Ube3b – Ubiquitin-protein ligase E3B in Rattus norvegicus

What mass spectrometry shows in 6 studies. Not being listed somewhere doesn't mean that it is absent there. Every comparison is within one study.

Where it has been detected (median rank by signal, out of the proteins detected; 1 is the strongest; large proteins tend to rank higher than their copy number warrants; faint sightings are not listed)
  frontal cortex: no. 3100 of 6700 (1 study)
  spinal cord: no. 4500 of 6900 (2 studies)
  heart: no. 4700 of 6700 (1 study)
  INS-1E cells: no. 6200 of 10000 (1 study)

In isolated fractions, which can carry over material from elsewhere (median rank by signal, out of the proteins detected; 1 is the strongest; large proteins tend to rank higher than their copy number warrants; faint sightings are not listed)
  brain, synaptic vesicles: no. 860 of 3200 (1 study)